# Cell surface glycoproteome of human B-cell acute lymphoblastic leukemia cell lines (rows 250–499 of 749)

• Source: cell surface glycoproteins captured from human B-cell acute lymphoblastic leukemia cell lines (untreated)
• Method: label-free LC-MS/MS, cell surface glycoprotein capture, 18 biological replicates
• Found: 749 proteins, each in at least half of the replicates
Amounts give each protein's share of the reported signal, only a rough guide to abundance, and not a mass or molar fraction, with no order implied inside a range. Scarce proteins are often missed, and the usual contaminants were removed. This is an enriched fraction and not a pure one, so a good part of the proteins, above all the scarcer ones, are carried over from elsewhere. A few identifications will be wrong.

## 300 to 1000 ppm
• APMAP [Q9HDC9]	annotated in: membrane
• ATP11B [Q9Y2G3]	annotated in: recycling endosome membrane and early endosome
• BCAM [P50895]	annotated in: cell membrane
• BTN3A3 [O00478]	annotated in: cell membrane
• CKAP4 [Q07065]	annotated in: endoplasmic reticulum and cell membrane
• CPT1A [P50416]	annotated in: mitochondrion
• CYC1 [P08574]	annotated in: mitochondrion
• DIAPH1 [O60610]	annotated in: cell membrane and cell projection
• FADS2 [O95864]	annotated in: endoplasmic reticulum
• FAS [P25445]	annotated in: cell membrane and membrane raft
• FZD2 [Q14332]	annotated in: membrane and cell membrane
• HACD3 [Q9P035]	annotated in: endoplasmic reticulum
• HLA-DQB1 [P01920]	annotated in: cell membrane and endoplasmic reticulum
• HLA-E [P13747]	annotated in: cell membrane and Golgi
• IFNGR1 [P15260]	annotated in: cell membrane
• IGSF3 [O75054]	annotated in: membrane
• IL10RB [Q08334]	annotated in: membrane
• IL17RA [Q96F46]	annotated in: cell membrane and secreted
• LILRB1 [Q8NHL6]	annotated in: cell membrane and secreted
• LY9 [Q9HBG7]	annotated in: membrane and cell membrane
• MRC2 [Q9UBG0]	annotated in: membrane
• MSN [P26038]	annotated in: cell membrane and cytoplasm
• MYO1G [B0I1T2]	annotated in: cell membrane and cell projection
• NOTCH1 [P46531]	annotated in: cell membrane and late endosome membrane
• PLXNB1 [O43157]	annotated in: cell membrane and secreted
• RAP1B [P61224]	annotated in: cell membrane and cytoplasm
• RFTN1 [Q14699]	annotated in: cell membrane and cytoplasm
• RNF149 [Q8NC42]	annotated in: membrane
• RRP12 [Q5JTH9]	annotated in: nucleus and nucleolus
• SCAMP3 [O14828]	annotated in: membrane
• SCRIB [Q14160]	annotated in: cell membrane and cell junction
• SLC20A2 [Q08357]	annotated in: cell membrane and apical cell membrane
• SLC26A2 [P50443]	annotated in: cell membrane and apical cell membrane
• SSR1 [P43307]	annotated in: endoplasmic reticulum
• TEX10 [Q9NXF1]	annotated in: nucleus and nucleoplasm
• TMED10 [P49755]	annotated in: endoplasmic reticulum and Golgi
• TRPM7 [Q96QT4]	annotated in: cell membrane and cytoplasmic vesicle membrane

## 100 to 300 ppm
• ABCC5 [O15440]	annotated in: basolateral cell membrane and Golgi
• ACSL3 [O95573]	annotated in: mitochondrion and peroxisome
• ADAM22 [Q9P0K1]	annotated in: cell membrane and cell projection
• ADCY7 [P51828]	annotated in: membrane
• ADGRE2 [Q9UHX3]	annotated in: cell membrane and cell projection
• AGPAT5 [Q9NUQ2]	annotated in: endoplasmic reticulum and nucleus
• ANTXR2 [P58335]	annotated in: cell membrane and endoplasmic reticulum
• AP2A1 [O95782]	annotated in: cell membrane and membrane
• AP2B1 [P63010]	annotated in: cell membrane and membrane
• AP2M1 [Q96CW1]	annotated in: cell membrane and membrane
• APP [P05067]	annotated in: cell membrane and membrane
• ATL3 [Q6DD88]	annotated in: endoplasmic reticulum
• ATP11A [P98196]	annotated in: cell membrane and early endosome
• ATP1B1 [P05026]	annotated in: cell membrane and apical cell membrane
• ATXN2L [Q8WWM7]	annotated in: membrane and cytoplasm
• BLTP1 [Q2LD37]	annotated in: cell membrane and endoplasmic reticulum
• BTN3A2 [P78410]	annotated in: cell membrane
• CACHD1 [Q5VU97]	annotated in: membrane
• CAMK2D [Q13557]	annotated in: cell membrane and sarcolemma
• CCDC47 [Q96A33]	annotated in: endoplasmic reticulum and rough endoplasmic reticulum membrane
• CD300A [Q9UGN4]	annotated in: cell membrane
• CD63 [P08962]	annotated in: cell membrane and lysosome
• CD82 [P27701]	annotated in: cell membrane and cytoplasmic vesicle
• CD96 [P40200]	annotated in: membrane
• CDC42 [P60953]	annotated in: cell membrane and cytoplasm
• CLIC1 [O00299]	annotated in: nucleus and cytoplasm
• CLN6 [Q9NWW5]	annotated in: endoplasmic reticulum
• CLPTM1L [Q96KA5]	annotated in: endoplasmic reticulum
• CNP [P09543]	annotated in: membrane and melanosome
• COX6C [P09669]	annotated in: mitochondrion
• CPM [P14384]	annotated in: cell membrane
• CPNE1 [Q99829]	annotated in: nucleus and cytoplasm
• CYBC1 [Q9BQA9]	annotated in: endoplasmic reticulum
• DAGLB [Q8NCG7]	annotated in: cell membrane
• DERL1 [Q9BUN8]	annotated in: endoplasmic reticulum
• DNAJA1 [P31689]	annotated in: membrane and cytoplasm
• DNAJA2 [O60884]	annotated in: membrane
• ECE1 [P42892]	annotated in: cell membrane
• EFHD2 [Q96C19]	annotated in: membrane raft
• EHD1 [Q9H4M9]	annotated in: recycling endosome membrane and early endosome membrane
• ELFN1 [P0C7U0]	annotated in: membrane and cell projection
• EMC1 [Q8N766]	annotated in: endoplasmic reticulum
• EMD [P50402]	annotated in: nucleus
• ERGIC2 [Q96RQ1]	annotated in: endoplasmic reticulum and Golgi
• ERLIN1 [O75477]	annotated in: endoplasmic reticulum
• FAM171A1 [Q5VUB5]	annotated in: cell membrane
• FGFR1 [P11362]	annotated in: cell membrane and nucleus
• FN1 [P02751]	annotated in: secreted and extracellular space
• GALNT1 [Q10472]	annotated in: Golgi and secreted
• GGH [Q92820]	annotated in: secreted and extracellular space
• GOLIM4 [O00461]	annotated in: Golgi and endosome membrane
• GPM6A [P51674]	annotated in: cell membrane and cell projection
• HM13 [Q8TCT9]	annotated in: endoplasmic reticulum and membrane
• HS2ST1 [Q7LGA3]	annotated in: Golgi
• IFNAR1 [P17181]	annotated in: cell membrane and late endosome
• IL3RA [P26951]	annotated in: cell membrane
• IL6ST [P40189]	annotated in: cell membrane and secreted
• IRAG2 [Q12912]	annotated in: cytoplasm and endoplasmic reticulum
• ITGA6 [P23229]	annotated in: cell membrane
• KDELR1 [P24390]	annotated in: Golgi and cytoplasmic vesicle
• KTN1 [Q86UP2]	annotated in: endoplasmic reticulum
• LAMP2 [P13473]	annotated in: lysosome and endosome membrane
• LDLR [P01130]	annotated in: cell membrane and membrane
• LETM1 [O95202]	annotated in: mitochondrion
• LGALS1 [P09382]	annotated in: secreted and extracellular space
• LILRB4 [Q8NHJ6]	annotated in: cell membrane
• LPCAT1 [Q8NF37]	annotated in: endoplasmic reticulum and Golgi
• LRFN1 [Q9P244]	annotated in: membrane and synapse
• LRP6 [O75581]	annotated in: cell membrane and endoplasmic reticulum
• LRRC59 [Q96AG4]	annotated in: microsome membrane and endoplasmic reticulum
• LRRC8B [Q6P9F7]	annotated in: cell membrane and endoplasmic reticulum
• LYN [P07948]	annotated in: cell membrane and nucleus
• MAGT1 [Q9H0U3]	annotated in: cell membrane and endoplasmic reticulum
• MAN1A1 [P33908]	annotated in: Golgi
• MMP14 [P50281]	annotated in: cell membrane and melanosome
• MOGS [Q13724]	annotated in: endoplasmic reticulum
• MYADM [Q96S97]	annotated in: membrane
• MYCBP2 [O75592]	annotated in: nucleus and cell projection
• MYORG [Q6NSJ0]	annotated in: nucleus and endoplasmic reticulum
• NDC1 [Q9BTX1]	annotated in: nucleus and nuclear pore complex
• NDUFA13 [Q9P0J0]	annotated in: mitochondrion and nucleus
• NDUFB5 [O43674]	annotated in: mitochondrion
• NGFR [P08138]	annotated in: cell membrane and cytoplasm
• NLGN4X/NLGN4Y [Q8N0W4]	annotated in: cell membrane and postsynaptic density membrane
• NOTCH2 [Q04721]	annotated in: cell membrane and nucleus
• NPC1 [O15118]	annotated in: late endosome membrane and lysosome
• NRAS/HRAS [P01111]	annotated in: cell membrane and Golgi
• NTRK1 [P04629]	annotated in: cell membrane and early endosome membrane
• ORAI1 [Q96D31]	annotated in: cell membrane and basolateral cell membrane
• OSBPL8 [Q9BZF1]	annotated in: endoplasmic reticulum and nucleus
• PIGK [Q92643]	annotated in: endoplasmic reticulum
• PROM1 [O43490]	annotated in: apical cell membrane and cell projection
• PTPRCAP [Q14761]	annotated in: membrane
• PTPRD [P23468]	annotated in: membrane
• PTPRE [P23469]	annotated in: cell membrane and cytoplasm
• PXDN [Q92626]	annotated in: secreted and extracellular space
• QSOX2 [Q6ZRP7]	annotated in: membrane and secreted
• RAB11B/RAB11A [Q15907]	annotated in: recycling endosome membrane and cytoplasmic vesicle
• RAB18 [Q9NP72]	annotated in: endoplasmic reticulum and Golgi
• RAB2B [Q8WUD1]	annotated in: cell membrane and endoplasmic reticulum
• RAB5C [P51148]	annotated in: cell membrane and early endosome membrane
• RAB8A [P61006]	annotated in: cell membrane and Golgi
• RELL1 [Q8IUW5]	annotated in: cell membrane
• RHEB [Q15382]	annotated in: endomembrane system and lysosome
• RHOA [P61586]	annotated in: cell membrane and cytoplasm
• RHOG [P84095]	annotated in: cell membrane
• RHOT2 [Q8IXI1]	annotated in: mitochondrion
• ROBO1 [Q9Y6N7]	annotated in: cell membrane and cell projection
• ROR1 [Q01973]	annotated in: membrane and cell projection
• RTN4 [Q9NQC3]	annotated in: endoplasmic reticulum and cell membrane
• SEC11A [P67812]	annotated in: endoplasmic reticulum
• SEC63 [Q9UGP8]	annotated in: endoplasmic reticulum
• SEL1L [Q9UBV2]	annotated in: endoplasmic reticulum
• SELL [P14151]	annotated in: cell membrane
• SEMA4A [Q9H3S1]	annotated in: cell membrane
• SEMA4B [Q9NPR2]	annotated in: membrane
• SERINC5 [Q86VE9]	annotated in: cell membrane and cytoplasm
• SFXN3 [Q9BWM7]	annotated in: mitochondrion
• SLAMF1 [Q13291]	annotated in: cell membrane and secreted
• SLC23A2 [Q9UGH3]	annotated in: cell membrane
• SLC25A10 [Q9UBX3]	annotated in: mitochondrion
• SLC25A13 [Q9UJS0]	annotated in: mitochondrion
• SLC25A22 [Q9H936]	annotated in: mitochondrion
• SLC25A24 [Q6NUK1]	annotated in: mitochondrion
• SLC52A2 [Q9HAB3]	annotated in: cell membrane
• SLC6A9 [P48067]	annotated in: cell membrane
• SLC7A11 [Q9UPY5]	annotated in: cell membrane and cell projection
• SLC7A2 [P52569]	annotated in: cell membrane
• SMPD4 [Q9NXE4]	annotated in: endoplasmic reticulum and Golgi
• SNAP23 [O00161]	annotated in: cell membrane and synapse
• SORT1 [Q99523]	annotated in: Golgi and endosome membrane
• SPCS2 [Q15005]	annotated in: endoplasmic reticulum
• SPCS3 [P61009]	annotated in: endoplasmic reticulum
• SPPL2B [Q8TCT7]	annotated in: cell membrane and Golgi
• SPTLC1 [O15269]	annotated in: endoplasmic reticulum
• SRPRB [Q9Y5M8]	annotated in: endoplasmic reticulum
• SSR4 [P51571]	annotated in: endoplasmic reticulum
• STEAP3 [Q658P3]	annotated in: endosome membrane
• SURF4 [O15260]	annotated in: endoplasmic reticulum and Golgi
• SYK [P43405]	annotated in: cell membrane and cytoplasm
• SYT1 [P21579]	annotated in: cytoplasmic vesicle and secretory vesicle membrane
• TAP1 [Q03518]	annotated in: endoplasmic reticulum
• TAP2 [Q03519]	annotated in: endoplasmic reticulum
• TIMM50 [Q3ZCQ8]	annotated in: mitochondrion and nucleus
• TMED7 [Q9Y3B3]	annotated in: endoplasmic reticulum and Golgi
• TMED9 [Q9BVK6]	annotated in: endoplasmic reticulum and Golgi
• TMEM165 [Q9HC07]	annotated in: Golgi
• TMX1 [Q9H3N1]	annotated in: endoplasmic reticulum and mitochondrion
• TMX4 [Q9H1E5]	annotated in: nucleus and endoplasmic reticulum
• TNFRSF13C [Q96RJ3]	annotated in: membrane
• TOMM70 [O94826]	annotated in: mitochondrion
• TOR1AIP1 [Q5JTV8]	annotated in: nucleus
• TRPM2 [O94759]	annotated in: cell membrane and perikaryon
• TSPO [P30536]	annotated in: mitochondrion
• TTYH3 [Q9C0H2]	annotated in: cell membrane
• UNC45A [Q9H3U1]	annotated in: cytoplasm and perinuclear region
• UQCRFS1 [P47985]	annotated in: mitochondrion
• VAPA [Q9P0L0]	annotated in: endoplasmic reticulum and cell membrane
• VDAC1 [P21796]	annotated in: mitochondrion and cell membrane
• VLDLR [P98155]	annotated in: cell membrane and membrane
• ZDHHC5 [Q9C0B5]	annotated in: cell membrane and synapse

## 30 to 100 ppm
• ADAM15 [Q13444]	annotated in: endomembrane system and cell junction
• ADAM9 [Q13443]	annotated in: cell membrane and secreted
• ANTXR1 [Q9H6X2]	annotated in: cell membrane and cell projection
• ATP2B1 [P20020]	annotated in: cell membrane and basolateral cell membrane
• ATP6AP1 [Q15904]	annotated in: endoplasmic reticulum and cytoplasmic vesicle
• ATP6V0A2 [Q9Y487]	annotated in: cell membrane and endosome membrane
• C16orf54 [Q6UWD8]	annotated in: membrane
• CCDC51 [Q96ER9]	annotated in: mitochondrion
• CD9 [P21926]	annotated in: cell membrane and membrane
• CIP2A [Q8TCG1]	annotated in: cytoplasm and chromosome
• COQ8A [Q8NI60]	annotated in: mitochondrion
• DCBLD2 [Q96PD2]	annotated in: membrane
• DCXR [Q7Z4W1]	annotated in: membrane
• EFR3A [Q14156]	annotated in: cell membrane and cytoplasm
• ELOVL5 [Q9NYP7]	annotated in: endoplasmic reticulum and cell projection
• FZD1 [Q9UP38]	annotated in: cell membrane
• GALNT7 [Q86SF2]	annotated in: Golgi
• IL21R [Q9HBE5]	annotated in: membrane
• IL2RG [P31785]	annotated in: cell membrane and cell surface
• INTS1 [Q8N201]	annotated in: nucleus
• ITGAV [P06756]	annotated in: cell membrane and cell junction
• KCNN4 [O15554]	annotated in: cell membrane and cell projection
• LAT2 [Q9GZY6]	annotated in: cell membrane
• MFAP3 [P55082]	annotated in: cell membrane
• MPP1 [Q00013]	annotated in: cell membrane and cell projection
• NOB1 [Q9ULX3]	annotated in: nucleus
• NRP2 [O60462]	annotated in: membrane and secreted
• ORAI3 [Q9BRQ5]	annotated in: cell membrane
• PLPP1 [O14494]	annotated in: cell membrane and apical cell membrane
• PLXNA3 [P51805]	annotated in: cell membrane
• PRKD2 [Q9BZL6]	annotated in: cytoplasm and cell membrane
• PROCR [Q9UNN8]	annotated in: membrane
• PTGER4 [P35408]	annotated in: cell membrane
• PTPRK [Q15262]	annotated in: cell junction and adherens junction
• PTPRS [Q13332]	annotated in: cell membrane and cell projection
• RAB35 [Q15286]	annotated in: cell membrane and membrane
• RTN4R [Q9BZR6]	annotated in: cell membrane and membrane raft
• SFXN4 [Q6P4A7]	annotated in: mitochondrion
• SIGIRR [Q6IA17]	annotated in: membrane
• SLC1A3 [P43003]	annotated in: cell membrane
• SLC25A19 [Q9HC21]	annotated in: mitochondrion
• STK10 [O94804]	annotated in: cell membrane
• SV2A [Q7L0J3]	annotated in: presynapse and cytoplasmic vesicle
• TAPBP [O15533]	annotated in: endoplasmic reticulum
• TIMM23/TIMM23B [O14925]	annotated in: mitochondrion
• TM9SF4 [Q92544]	annotated in: membrane and Golgi
• TMED2 [Q15363]	annotated in: cytoplasmic vesicle membrane and cytoplasmic vesicle
• TMED4 [Q7Z7H5]	annotated in: endoplasmic reticulum
• TMEM87A [Q8NBN3]	annotated in: cell membrane and Golgi
• TNFRSF10B [O14763]	annotated in: membrane
• TRAM1 [Q15629]	annotated in: endoplasmic reticulum
• TSPAN4 [O14817]	annotated in: cell membrane